## Drosophila melanogaster GH18955p (BcDNA:GH18955)

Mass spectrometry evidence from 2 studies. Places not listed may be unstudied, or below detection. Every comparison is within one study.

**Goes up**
POLγ exonuclease-deficient mtDNA mutator vs tamas wild-type control — whole third instar Drosophila melanogaster larvae — 1.8x (n=4)

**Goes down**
P. entomophila infection (16 h) vs uninfected — dissected guts of adult male Drosophila melanogaster — 1.9x (n=5)
P. entomophila infection (16 h) vs uninfected — dissected guts of adult female Drosophila melanogaster — 1.6x (n=5)
heterozygous dilp1 mutation vs mtDNA mutator alone — whole third instar Drosophila melanogaster larvae — 1.9x (n=4)